# Fe-S cluster-binding ribosome biosynthesis protein (RLI1) in Candida albicans

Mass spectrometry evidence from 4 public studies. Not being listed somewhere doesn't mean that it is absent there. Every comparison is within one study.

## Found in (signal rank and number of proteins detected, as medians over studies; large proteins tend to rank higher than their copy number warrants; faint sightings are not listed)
- cultured cells  rank 450 of 3600 (3 studies, 290 to 470)
- bone marrow-derived macrophages (Mus musculus with Candida albicans)  rank 1500 of 9300 (1 study)

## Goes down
- Candida albicans SC5314 cells; Lee medium vs YNB minimal medium: 2× (n=4)